== Rattus norvegicus RNA guanine-7 methyltransferase activating subunit (Ramac) ==

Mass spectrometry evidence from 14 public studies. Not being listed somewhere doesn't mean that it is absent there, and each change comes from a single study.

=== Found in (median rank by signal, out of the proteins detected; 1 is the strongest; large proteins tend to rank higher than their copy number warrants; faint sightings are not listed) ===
PC12 cells | rank 1400 of 3900 (1 study)
cardiomyocytes | rank 1900 of 4000 (1 study)
heart primordium | rank 3000 of 7200 (1 study)
cultured neuronal cells | rank 3100 of 6300 (1 study)
hippocampus | rank 3300 of 6400 (4 studies, 2700 to 3800)
frontal cortex | rank 3300 of 5800 (2 studies, 2100 to 4400)
INS-1 cells | rank 3100 of 4600 (1 study)
primitive heart tube | rank 3900 of 7100 (1 study)
cerebellum molecular layer | rank 3400 of 5100 (1 study)
bone marrow mesenchymal stromal cells | rank 4500 of 7300 (1 study)
INS-1E cells | rank 5400 of 10000 (1 study)